Title: Macaca mulatta Collagen triple helix repeat containing 1 (CTHRC1) [F6SV88]

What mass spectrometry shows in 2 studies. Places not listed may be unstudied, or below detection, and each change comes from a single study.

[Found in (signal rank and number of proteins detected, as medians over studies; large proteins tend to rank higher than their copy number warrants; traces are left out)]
cerebrospinal fluid: no. 530 of 750 (1 study)

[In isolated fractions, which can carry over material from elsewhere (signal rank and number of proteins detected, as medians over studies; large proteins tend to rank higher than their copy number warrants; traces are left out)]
amniotic fluid, depleted of abundant proteins: no. 350 of 1300 (1 study)

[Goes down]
albumin-depleted amniotic fluid from pregnant rhesus macaques | gestation day 110 vs day 85 | 1.7x (n=7)
albumin-depleted amniotic fluid from pregnant rhesus macaques | gestation day 135 vs day 85 | 2.6x (n=7)